CHLRE_11g467596v5 Uncharacterized protein, Chlamydomonas reinhardtii

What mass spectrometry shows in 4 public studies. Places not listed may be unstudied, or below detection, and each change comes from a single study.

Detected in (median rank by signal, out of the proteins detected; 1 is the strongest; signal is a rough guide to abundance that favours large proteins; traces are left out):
• cultured cells [#5500 of 9200 (2 studies, 4600 to 6500)]

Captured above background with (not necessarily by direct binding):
• HA-tagged uL5 pull-down (chloramphenicol) vs untagged control pull-down — anti-HA pull-downs from Chlamydomonas reinhardtii cells — quantified only in uL5 chloramphenicol (n=3)
• uL5c-HA pull-down vs untagged control, both at 25 °C — anti-HA pull-downs of plastid ribosomes (uL5c-HA) from Chlamydomonas reinhardtii CC-1690 cells vs anti-HA pull-downs from Chlamydomonas reinhardtii CC-1690 cells without HA-tagged protein — quantified only in L5-HA 25C (n=3)